Cecal contents metabolites of mice with a six-member defined gut community including Clostridium sporogenes versus germ-free mice

Germ-free male Swiss Webster mice were either kept germ-free or colonized for four weeks with six human gut bacteria: Clostridium sporogenes, Bacteroides thetaiotaomicron, Collinsella aerofaciens, Eubacterium rectale, Parabacteroides distasonis and Edwardsiella tarda. C. sporogenes ferments amino acids through Stickland reactions, for example reducing proline to 5-aminopentanoic acid, but a five-member community lacking it produced almost the same cecal profile in this study. Cecal contents were analysed by reversed-phase LC-MS in negative mode.

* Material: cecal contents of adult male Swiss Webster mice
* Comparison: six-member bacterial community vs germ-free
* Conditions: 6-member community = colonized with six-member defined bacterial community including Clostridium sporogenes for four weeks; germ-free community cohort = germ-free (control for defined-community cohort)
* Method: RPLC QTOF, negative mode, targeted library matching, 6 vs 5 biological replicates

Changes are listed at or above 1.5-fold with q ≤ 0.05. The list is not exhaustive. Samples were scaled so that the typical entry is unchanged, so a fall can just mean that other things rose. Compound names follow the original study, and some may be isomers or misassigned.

Of 67 compounds compared, 17 were higher and 14 lower in “6-member community” than in “germ-free community cohort”.

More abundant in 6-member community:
molecule	factor	q
Gulonic acid gamma-lactone	160×	4e-07
5-Aminopentanoic acid or Betaine	150×	3e-05
Hydroxyphenyllactic acid	34×	2e-07
Methylmalonic acid or Succinic acid	21×	2e-07
Pentadecanoic acid	17×	0.002
N-Acetylglutamic acid	16×	4e-07
4-Hydroxyphenylacetic acid or Mandelic acid	13×	0.0001
Indolelactic acid	8.6×	6e-07
Pantothenic acid	7×	2e-07
Syringic acid	3.3×	4e-05
Retinoic acid	3.3×	8e-06
Malic acid	3.1×	0.0002
Malonic acid	2.5×	0.0001
Methionine	2.5×	3e-05
N-Acetylmethionine	2.4×	1e-05
Fumaric acid or Maleic acid	1.7×	0.003
Taurine	1.5×	0.01

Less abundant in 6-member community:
name	factor	q
Maltotriose or Raffinose	250×	4e-06
Proline	9.9×	3e-08
3-Ureidopropionic acid or Asparagine or Glycyl-glycine	7.6×	1e-06
Lactose	5.9×	2e-07
Allothreonine or Homoserine	4.5×	2e-07
Glucuronic acid	4.4×	1e-08
Guanosine	3.1×	6e-07
Galactitol or Mannitol	2.7×	9e-07
Gluconic acid	2.7×	2e-07
Citric acid or Isocitric acid	2.6×	4e-06
Glutamine	2.3×	3e-06
Hydroxyglutaric acid or Citramalic acid	2.2×	0.0001
Serine	1.9×	4e-05
Tryptophan	1.7×	0.003

A signal assigned to 5-aminopentanoic acid or betaine rises strongly while proline falls, which is consistent with reductive proline metabolism. Dietary oligosaccharides such as raffinose or maltotriose and lactose drop, whereas microbial aromatic acids (hydroxyphenyllactic, indolelactic, 4-hydroxyphenylacetic) increase. Because the five-member community without C. sporogenes shows nearly the same changes, they cannot be attributed to that species alone.